**SPEF2 Sperm flagellar protein 2 in Homo sapiens**

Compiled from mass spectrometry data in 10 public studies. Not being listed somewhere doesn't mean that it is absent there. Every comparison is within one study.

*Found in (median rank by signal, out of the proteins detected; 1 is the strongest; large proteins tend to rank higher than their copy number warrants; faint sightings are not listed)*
• sperm; no. 1300 of 5000 (5 studies, 680 to 2500)
• bronchoalveolar lavage fluid; no. 2800 of 4600 (1 study)
• nasal epithelium ALI culture; no. 2800 of 4300 (1 study)
• nasal epithelium ALI culture (Homo sapiens with Severe acute respiratory syndrome coronavirus 2); no. 2900 of 4300 (1 study)

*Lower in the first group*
• iPSC 201B7 vs parental dermal fibroblasts [human induced pluripotent stem cells 201B7 vs human dermal fibroblasts HDF1388 in culture]: quantified only in Fibroblasts (n=3)
• 2 days after wounding vs 1 day after wounding [full-thickness skin biopsies from leg wounds of healthy older adults]: 1.7x (n=14)
• 7 days after wounding vs 1 day after wounding [full-thickness skin biopsies from leg wounds of healthy older adults]: 1.6x (n=14)

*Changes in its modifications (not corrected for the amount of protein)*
• Y1400 and/or S1406 and/or T1407 phosphorylation (Q9C093): DYRK1B-SFB overexpression (doxycycline, 36 h) vs DYRK1B control line [human RPE1 epithelial cells]: 1.4x higher (n=2)